**Amuc_1781 ATPase associated with various cellular activities AAA_3 in Akkermansia muciniphila [B2UMP3]**

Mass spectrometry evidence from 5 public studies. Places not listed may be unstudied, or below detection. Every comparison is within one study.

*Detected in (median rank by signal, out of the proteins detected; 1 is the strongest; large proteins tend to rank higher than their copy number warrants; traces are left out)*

- cultured cells; #200 of 710 (3 studies, 31 to 340)
- feces (Mus musculus with Bacteroides caecimuris with Akkermansia muciniphila); #2500 of 3900 (1 study)

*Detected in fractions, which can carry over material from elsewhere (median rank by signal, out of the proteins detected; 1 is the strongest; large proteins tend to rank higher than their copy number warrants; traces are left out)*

- cultured cells, extracellular vesicles; #28 of 1200 (1 study)
- cultured cells, EV-free supernatant; #100 of 1000 (1 study)

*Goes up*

- feces of gnotobiotic mice colonized with Bacteroides caecimuris; added Akkermansia muciniphila vs Bacteroides caecimuris alone, in control mice: quantified only in wild type, +Akkermansia (n=6)